**Mus musculus Gja3 – Gap junction alpha-3 protein**

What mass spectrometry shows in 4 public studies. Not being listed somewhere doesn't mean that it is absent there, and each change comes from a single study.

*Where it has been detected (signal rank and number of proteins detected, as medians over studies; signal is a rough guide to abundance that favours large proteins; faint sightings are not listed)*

- lens	no. 1400 of 3100 (2 studies, 800 to 1900)
- lens fiber cells	no. 1500 of 2300 (1 study)

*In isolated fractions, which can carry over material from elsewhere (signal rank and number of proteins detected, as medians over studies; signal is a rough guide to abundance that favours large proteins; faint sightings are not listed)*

- lens, cytoskeleton	no. 48 of 200 (1 study)
- lens, membranes	no. 80 of 330 (1 study)

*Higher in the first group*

- postnatal day 1 vs embryonic day 15.5, wild type — whole lenses of postnatal day 1 C57BL/6J mice vs whole lenses of embryonic day 15.5 C57BL/6J mice — 1.5× (n=3)